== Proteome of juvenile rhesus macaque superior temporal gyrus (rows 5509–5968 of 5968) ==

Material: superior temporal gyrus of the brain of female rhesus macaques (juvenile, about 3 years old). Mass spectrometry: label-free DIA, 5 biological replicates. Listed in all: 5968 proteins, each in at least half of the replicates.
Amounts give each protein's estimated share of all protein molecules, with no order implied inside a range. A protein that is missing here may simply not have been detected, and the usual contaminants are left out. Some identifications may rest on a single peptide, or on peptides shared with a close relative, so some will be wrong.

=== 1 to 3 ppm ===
• A0A0H4LVA9, Immunglobulin light chain variable region
• A0A1D5Q105
• A0A1D5Q189
• A0A1D5Q211
• A0A1D5Q316
• A0A1D5Q386
• A0A1D5Q4K0
• A0A1D5Q4T1
• A0A1D5Q5Y3
• A0A1D5Q6B5
• A0A1D5Q6Q8
• A0A1D5Q7Y1
• A0A1D5QAE3
• A0A1D5QBC9
• A0A1D5QBM6
• A0A1D5QCE9
• A0A1D5QCZ5
• A0A1D5QD39
• A0A1D5QFW4
• A0A1D5QGA4
• A0A1D5QH06
• A0A1D5QHZ2
• A0A1D5QIC6
• A0A1D5QIQ3
• A0A1D5QIR0
• A0A1D5QJ79
• A0A1D5QJ94
• A0A1D5QK09
• A0A1D5QKR4
• A0A1D5QLN4
• A0A1D5QLY0
• A0A1D5QM58
• A0A1D5QM85
• A0A1D5QN10
• A0A1D5QPL0
• A0A1D5QR49, Cap binding complex dependent translation initiation factor
• A0A1D5QRC8
• A0A1D5QRI4
• A0A1D5QS75
• A0A1D5QW71
• A0A1D5QWG2
• A0A1D5QWZ2
• A0A1D5R0D1
• A0A1D5R0M4
• A0A1D5R169
• A0A1D5R1J0
• A0A1D5R3L5
• A0A1D5R3N5
• A0A1D5R477
• A0A1D5R581
• A0A1D5R7V7
• A0A1D5R861
• A0A1D5R8P4
• A0A1D5RA99
• A0A1D5RAA7
• A0A1D5RAD9
• A0A1D5RC33
• A0A1D5RDH1
• A0A1D5RFI3
• A0A1D5RID5
• A0A1D5RJM0
• A0A1D5RJP1
• ABCA3, ATP binding cassette subfamily A member 3
• ABCA5, Cholesterol transporter ABCA5
• ABCB4, ATP binding cassette subfamily B member 4
• ABCB9, ABC-type oligopeptide transporter ABCB9
• ABL1, Tyrosine-protein kinase
• ACAP3, Arf-GAP with coiled-coil, ANK repeat and PH domain-containing protein
• ADHFE1, Hydroxyacid-oxoacid transhydrogenase, mitochondrial
• ADPGK, ADP-dependent glucokinase
• ADRA1B, Alpha-1b adrenoceptor
• AFAP1L2, Actin filament-associated protein 1-like 2
• AGPS, Alkylglycerone-phosphate synthase
• AIF1, Allograft inflammatory factor 1
• AK6, Adenylate kinase isoenzyme 6
• ALG2, Alpha-1,3/1,6-mannosyltransferase ALG2
• ALG9, Mannosyltransferase
• ANAPC1, Anaphase-promoting complex subunit 1
• ANAPC4, Anaphase-promoting complex subunit 4
• ANKIB1, Ankyrin repeat and IBR domain-containing protein 1
• ANKRD17, Ankyrin repeat domain-containing protein 17
• ANPEP, Aminopeptidase
• AP5B1, AP-5 complex subunit beta-1
• AQR, RNA helicase aquarius
• ARG2, Arginase
• ARHGEF10, Rho guanine nucleotide exchange factor 10
• ARHGEF17, Rho guanine nucleotide exchange factor 17
• ATG4C, Cysteine protease
• ATXN1, Ataxin 1
• AUP1, Lipid droplet-regulating VLDL assembly factor AUP1
• AVEN, Apoptosis and caspase activation inhibitor
• BCAS2, Pre-mRNA-splicing factor SPF27
• BEX4, Brain expressed X-linked 4
• BID, BH3-interacting domain death agonist
• BORCS6, Uncharacterized protein
• C13H2orf49, Ashwin
• C1QL2, Adiponectin I
• C1S, Complement C1s
• C2, Complement C2
• CACNG7, Voltage-dependent calcium channel gamma-7 subunit
• CARTPT, Cocaine- and amphetamine-regulated transcript protein
• CD44, CD44 antigen
• CDC26, Anaphase-promoting complex subunit CDC26
• CDC42BPA, Serine/threonine-protein kinase MRCK alpha
• CDH7, Cadherin 7
• CDK9, Cyclin-dependent kinase 9
• CDKN2AIP, CDKN2A interacting protein
• CELF5, CUGBP Elav-like family member 5
• CEMIP2, hyaluronoglucosaminidase
• CGREF1, Cell growth regulator with EF-hand domain 1
• CHD2, Chromodomain helicase DNA binding protein 2
• CHST9, Carbohydrate sulfotransferase
• CHURC1, Protein farnesyltransferase subunit beta
• CIAO2B, Cytosolic iron-sulfur assembly component 2B
• COMMD8, COMM domain containing 8
• CRABP2, Cellular retinoic acid-binding protein 2
• CRH, Corticoliberin
• CSRP2, Cysteine and glycine-rich protein 2
• CTH, Cystathionine gamma-lyase
• CWF19L1, CWF19-like protein 1
• CYB5R2, NADH-cytochrome b5 reductase
• DDX18, ATP-dependent RNA helicase
• DDX39A, RNA helicase
• DDX41, Probable ATP-dependent RNA helicase DDX41
• DERA, Deoxyribose-phosphate aldolase
• DHRS13, Dehydrogenase/reductase SDR family member 13
• DMAP1, DNA methyltransferase 1-associated protein 1
• DMD, Dystrophin Dp71 isoform
• DNAAF10, Dynein axonemal assembly factor 10
• DOCK10, Dedicator of cytokinesis 10
• DOCK7, Dedicator of cytokinesis 7
• DOHH, Deoxyhypusine hydroxylase
• DOP1A, DOP1 leucine zipper like protein A
• DSC2, Desmocollin 2
• DUSP22, JNK pathway associated phosphatase
• DUSP9, Dual specificity protein phosphatase
• DYRK1B, dual-specificity kinase
• EEPD1, Endonuclease/exonuclease/phosphatase family domain-containing protein 1
• EGK_00127, Gamma-aminobutyric acid receptor subunit delta
• EGK_01591, Kinase
• EGK_01630, Transport and Golgi organization protein 1 homolog
• EGK_02963, GATOR1 complex protein DEPDC5
• EGK_03188, Selenoprotein O
• EGK_03765, Integrin alpha-7
• EGK_03921, Rab-3A-interacting protein
• EGK_04183, Protein phosphatase
• EGK_05038, Cleavage and polyadenylation specificity factor subunit 3
• EGK_06042, Menin
• EGK_06456, Phosphatidylinositol 4-phosphate 3-kinase C2 domain-containing subunit alpha
• EGK_09066, N-sulfoglucosamine sulfohydrolase
• EGK_10792, PNMA-like protein 1
• EGK_10857, L-fucose dehydrogenase
• EGK_11346, Golgin B1
• EGK_11549, ELKS/RAB6-interacting/CAST family member 2
• EGK_13616, General transcription factor II-I
• EGK_14810, Ankyrin repeat and SAM domain-containing protein 1A
• EGK_14957, Adenosine 3'-phospho 5'-phosphosulfate transporter 1
• EGK_16494, Phospholipid phosphatase 1
• EGK_16711, Aminopeptidase
• EGK_17842, Protein unc-45 homolog A
• EGK_18355, Papilin
• EGK_18415, Maleylacetoacetate isomerase
• EGK_19168, Sperm-associated antigen 1
• EGK_19911, Retinol-binding protein 4
• ELAC2, Zinc phosphodiesterase ELAC protein 2
• EMC8, ER membrane protein complex subunit 8
• ENC1, Ectoderm-neural cortex protein 1
• EPN2, Epsin 2
• EXOSC6, Exosome complex component MTR3
• F6PUI2
• F6QYY5
• F6RD69
• F6S127
• F6S1W0, Protocadherin gamma-C5
• F6S521
• F6T381
• F6TQK0
• F6TVW3
• F6TWW6
• F6TZ32
• F6VE23
• F6WN61
• F6YYX4
• F6ZP82
• F7AKV2
• F7AS65
• F7B665
• F7BTC4
• F7DDD4
• F7DVW1
• F7EAG7
• F7ED82
• F7ERK5
• F7F0T6
• F7F708
• F7FDP9
• F7FKQ9
• F7GGX6
• F7GUM1
• F7GVN8
• F7H051
• F7H529
• FBXW9, F-box/WD repeat-containing protein 9
• FGD1, FYVE, RhoGEF and PH domain containing 1
• FKBP5, peptidylprolyl isomerase
• FNDC10, Fibronectin type III domain containing 10
• FRMD5, FERM domain-containing protein 5
• FRS3, Fibroblast growth factor receptor substrate 3
• GAB1, GRB2 associated binding protein 1
• GANC, Glucosidase alpha, neutral C
• GJB6, Gap junction protein
• GLA, Alpha-galactosidase
• GLRX2, Glutaredoxin-2, mitochondrial
• GLT1D1, Glycosyltransferase 1 domain-containing protein 1
• GPRASP1, G protein-coupled receptor associated sorting protein 1
• GRAMD4, GRAM domain-containing protein 4
• GRB10, Growth factor receptor bound protein 10
• GRIK1, Glutamate receptor
• GRK6, G protein-coupled receptor kinase
• GTF2A2, Transcription initiation factor IIA subunit 2
• GTF2F1, Transcription initiation factor IIF subunit alpha
• GTPBP3, 5-taurinomethyluridine-[tRNA] synthase subunit GTPB3, mitochondrial
• H9EVM0
• HDDC3, Guanosine-3',5'-bis(diphosphate) 3'-pyrophosphohydrolase MESH1
• HERC1, HECT-type E3 ubiquitin transferase
• HHATL, Coiled-coil domain containing 13
• HYPK, Huntingtin interacting protein K
• IFI16, Gamma-interferon-inducible protein 16 isoform 2
• IGHMBP2, DNA-binding protein SMUBP-2
• IKBKB, Inhibitor of nuclear factor kappa B kinase subunit beta
• ITGAM, Integrin subunit alpha M
• ITIH4, Inter-alpha-trypsin inhibitor heavy chain 4
• JMJD7, Bifunctional peptidase and (3S)-lysyl hydroxylase JMJD7
• KIAA0319L, KIAA0319 like
• KLHDC9, Kelch domain-containing protein 9
• KLHL11, Kelch-like protein 11
• KLK6, Kallikrein-6 isoform A preproprotein
• KPTN, Kaptin, actin binding protein
• LDAH, Lipid droplet-associated hydrolase
• LGI4, Leucine-rich repeat LGI family member 4
• LOC712294, E3 ubiquitin-protein ligase HERC2
• LOC722485, Aldo-keto reductase family 1 member C8
• LONP2, Lon protease homolog 2, peroxisomal
• LRRC14, Leucine-rich repeat-containing protein 14
• LYST, Lysosomal-trafficking regulator
• MAD1L1, Mitotic arrest deficient 1 like 1
• MAGED1, MAGE family member D1
• Mamu-A2, MHC class 1 protein
• MBLAC1, Metallo-beta-lactamase domain-containing protein 1
• MCC, MCC regulator of WNT signaling pathway
• MFAP1, Microfibril associated protein 1
• MFGE8, Milk fat globule EGF and factor V/VIII domain containing
• MFSD10, Major facilitator superfamily domain-containing protein 10
• MIGA1, Mitoguardin 1
• MINDY2, Ubiquitin carboxyl-terminal hydrolase
• MON1A, Vacuolar fusion protein MON1 homolog
• MOSPD2, Motile sperm domain-containing protein 2
• MRPL36, Ribosomal protein
• MRPL54, Large ribosomal subunit protein mL54
• MSANTD3, Myb/SANT-like DNA-binding domain-containing protein 3
• MSMO1, C-4 methylsterol oxidase isoform 1
• MTPAP, Mitochondrial poly(A) polymerase
• NAPRT, Nicotinate phosphoribosyltransferase
• NAV3, Neuron navigator 3
• NDN, Necdin
• NDOR1, NADPH-dependent diflavin oxidoreductase 1
• NEK7, NEK6-subfamily protein kinase
• NEK9, Serine/threonine-protein kinase Nek9
• NEURL4, Neuralized-like protein 4
• NFAT5, Nuclear factor of activated T-cells 5
• NFX1, Transcriptional repressor NF-X1
• NHSL2, NHS like 2
• NKIRAS2, NF-kappa-B inhibitor-interacting Ras-like protein 2
• NOA1, Nitric oxide associated 1
• NSG2, Neuron-specific protein family member 2
• NUB1, NEDD8 ultimate buster 1
• NUP62, Nuclear pore glycoprotein p62
• NYAP2, Neuronal tyrosine-phosphorylated phosphoinositide-3-kinase adaptor 2
• PAK6, non-specific serine/threonine protein kinase
• PALM3, Paralemmin 3
• PANK1, pantothenate kinase
• PANX2, Pannexin
• PAPSS2, Multiple inositol polyphosphate phosphatase 1
• PCID2, PCI domain-containing protein 2
• PCYT1B, choline-phosphate cytidylyltransferase
• PDS5B, PDS5 cohesin associated factor B
• PELP1, Proline, glutamate and leucine rich protein 1
• PES1, Pescadillo homolog
• PHAX, Phosphorylated adapter RNA export protein
• PHYKPL, 5-phosphohydroxy-L-lysine phospho-lyase
• PIK3IP1, Phosphoinositide-3-kinase-interacting protein 1
• PLD2, Phospholipase
• PLEKHM2, Pleckstrin homology domain-containing family M member 2
• PLRG1, Pleiotropic regulator 1
• POGZ, Pogo transposable element with ZNF domain
• POLR2G, DNA-directed RNA polymerase subunit
• PPP1R3D, Protein phosphatase 1 regulatory subunit
• PRKCI, Protein kinase C
• PRRC2B, Protein PRRC2B
• PSMB9, Proteasome subunit beta
• PSMG1, Proteasome assembly chaperone 1
• PTPN2, Tyrosine-protein phosphatase non-receptor type
• PTPRM, protein-tyrosine-phosphatase
• PYGL, Alpha-1,4 glucan phosphorylase
• RABEP2, Rab GTPase-binding effector protein 2
• RANGRF, Ran guanine nucleotide release factor
• RAPGEF1, CRK SH3-binding GNRP
• RAPGEF3, Rap guanine nucleotide exchange factor 3
• RAPGEFL1, Rap guanine nucleotide exchange factor-like 1
• RASA3, Ras GTPase-activating protein 3
• RBCK1, RANBP2-type and C3HC4-type zinc finger containing 1
• RBKS, Ribokinase
• RBM15, RNA-binding protein 15
• RCAN2, Calcipressin-2
• RELN, Reelin
• RGCC, Regulator of cell cycle
• RGL1, Ral guanine nucleotide dissociation stimulator like 1
• RGP1, RGP1 homolog, RAB6A GEF complex partner 1
• RHPN2, Rhophilin-2
• RNF146, E3 ubiquitin-protein ligase
• RNF20, E3 ubiquitin protein ligase
• RNF34, E3 ubiquitin-protein ligase RNF34
• ROBO1, Roundabout guidance receptor 1
• RRP9, U3 small nucleolar RNA-interacting protein 2
• RRS1, Ribosome biogenesis regulatory protein
• RSF1, Remodeling and spacing factor 1
• RTF1, RNA polymerase-associated protein RTF1 homolog
• RTN2, Reticulon
• SAP30BP, SAP30 binding protein
• SAYSD1, SAYSVFN motif domain containing 1
• SCOC, Short coiled-coil protein
• SDAD1, Protein SDA1
• SEMA4B, Semaphorin-4B
• SERPINC1, Antithrombin-III
• SERPINF1, Serpin family F member 1
• SF3B4, Splicing factor 3B subunit 4
• SGCE, Epsilon-sarcoglycan
• SGPL1, Sphingosine-1-phosphate lyase 1
• SH3BP5, SH3 domain-binding protein 5
• SH3BP5L, SH3 domain-binding protein 5
• SKIC3, Superkiller complex protein 3
• SLC2A5, Solute carrier family 2, facilitated glucose transporter member 5
• SLC33A1, Acetyl-coenzyme A transporter 1
• SLC5A6, Sodium-dependent multivitamin transporter
• SLC6A6, Transporter
• SLIT1, Slit homolog 1 protein
• SLITRK4, SLIT and NTRK like family member 4
• SMCHD1, Structural maintenance of chromosomes flexible hinge domain-containing protein 1
• SMNDC1, Survival of motor neuron-related-splicing factor 30
• SNRPB2, Small nuclear ribonucleoprotein polypeptide B2
• SNX16, Sorting nexin-16
• SON, Protein SON isoform F
• SPATS2L, SPATS2-like protein isoform a
• SRCAP, Snf2 related CREBBP activator protein
• ST7, Suppression of tumorigenicity 7
• ST8SIA3, ST8 alpha-N-acetyl-neuraminide alpha-2,8-sialyltransferase 3
• STK11IP, Serine/threonine-protein kinase 11-interacting protein
• STON2, Stonin-2
• SYBU, Syntabulin
• TAF9B, TATA-box binding protein associated factor 9b
• TAX1BP1, Tax1 binding protein 1
• TBC1D20, TBC1 domain family member 20
• TBC1D22A, TBC1 domain family member 22A
• TBC1D9, TBC1 domain family member 9
• TEX10, Testis expressed 10
• TFIP11, Tuftelin-interacting protein 11
• TMEM120B, Transmembrane protein 120B
• TMEM132C, Transmembrane protein 132C
• TMEM165, GDT1 family protein
• TMEM178A, Transmembrane protein 178A
• TMEM201, Transmembrane protein 201
• TMEM47, Transmembrane protein 47
• TMEM68, Transmembrane protein 68
• TMEM74B, Transmembrane protein 74B
• TMT1B, Methyltransferase-like protein 7B
• TNFRSF21, Tumor necrosis factor receptor superfamily member 21
• TNNI3K, TNNI3 interacting kinase
• TRMT1, tRNA (guanine(26)-N(2))-dimethyltransferase
• TRMT5, tRNA (guanine(37)-N1)-methyltransferase
• TRMT61B, tRNA (adenine(58)-N(1))-methyltransferase
• TRMU, Mitochondrial tRNA-specific 2-thiouridylase 1
• TTC39B, Tetratricopeptide repeat protein 39B
• TYW5, tRNA wybutosine-synthesizing protein 5
• UBR7, Putative E3 ubiquitin-protein ligase UBR7
• UGCG, Ceramide glucosyltransferase
• UPF2, UPF2 regulator of nonsense mediated mRNA decay
• USE1, Vesicle transport protein USE1
• USP35, Ubiquitin specific peptidase 35
• USP4, Ubiquitin carboxyl-terminal hydrolase
• VASP, Vasodilator stimulated phosphoprotein
• VLDLR, Very low-density lipoprotein receptor
• VSTM2B, V-set and transmembrane domain-containing protein 2B
• WDR59, GATOR2 complex protein WDR59
• WDR6, tRNA (34-2'-O)-methyltransferase regulator WDR6
• XPO4, Exportin-4
• XPO5, Exportin-5
• ZC3H15, Zinc finger CCCH domain-containing protein 15
• ZC3H7A, Zinc finger CCCH-type containing 7A
• ZC3HAV1, Zinc finger CCCH-type containing, antiviral 1
• ZDHHC21, Palmitoyltransferase
• ZMYM3, Zinc finger MYM-type containing 3
• ZMYND8, Zinc finger MYND-type containing 8
• ZNF598, RING-type E3 ubiquitin transferase

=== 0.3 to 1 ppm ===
• A0A1D5Q4F4
• A0A1D5Q6I5
• A0A1D5RB14
• A0A1D5RD43
• A0A1D5REA0
• A0A1D5RG09
• A0A1D5RKD6
• ABCA8, ATP binding cassette subfamily A member 8
• AKT2, non-specific serine/threonine protein kinase
• BYSL, Bystin like
• C19orf20, Tubulin polyglutamylase complex subunit 1
• CCDC28A, Coiled-coil domain containing 28A
• CDK19, cyclin-dependent kinase
• DCAF5, DDB1- and CUL4-associated factor 5
• EGK_09503, Proteasome assembly chaperone 2
• EGK_17261, Hflx-type G domain-containing protein
• EGK_19349, Plectin
• ENPP5, Ectonucleotide pyrophosphatase/phosphodiesterase family member 5
• F2, Prothrombin
• F6Z3K7
• F7BWU9
• F7C878
• F7GP58
• F7H6T0
• FASTKD1, FAST kinase domains 1
• FLNC, Filamin C
• GRIK5, Glutamate receptor
• GTPBP10, GTP-binding protein 10
• INTS6L, Integrator complex subunit 6 like
• KDM1B, [histone-H3]-N(6),N(6)-dimethyl-L-lysine(4) FAD-dependent demethylase
• KLHDC2, Kelch domain-containing protein 2
• LIG3, DNA ligase
• LIMD2, LIM domain containing 2
• LMAN2L, Lectin, mannose binding 2 like
• MB, Myoglobin
• MORC2, MORC family CW-type zinc finger 2
• NOP2, Nucleolar protein 1
• PVALB, Parvalbumin
• QTRT2, Queuine tRNA-ribosyltransferase accessory subunit 2
• RHCG, Ammonium transporter Rh type C
• RHOQ, Rho-related GTP-binding protein RhoQ
• RTL10, G protein subunit beta 1 like
• SCAP, Sterol regulatory element-binding protein cleavage-activating protein
• SHARPIN, Sharpin
• SIN3A, Paired amphipathic helix protein Sin3a
• SLC35E1, Solute carrier family 35 member E1
• SLC38A1, Solute carrier family 38 member 1
• SPTA1, Spectrin alpha chain, erythrocytic 1
• THOC2, THO complex subunit 2
• TMEM200A, Transmembrane protein 200A
• UGT8, 2-hydroxyacylsphingosine 1-beta-galactosyltransferase
• WAC, WW domain-containing adapter protein with coiled-coil
• WDR3, WD repeat-containing protein 3
• ZEB2, Zinc finger E-box-binding homeobox 2

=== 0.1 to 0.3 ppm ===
• AP4B1, AP complex subunit beta
• POU3F2, POU domain protein
• VAV2, Guanine nucleotide exchange factor VAV2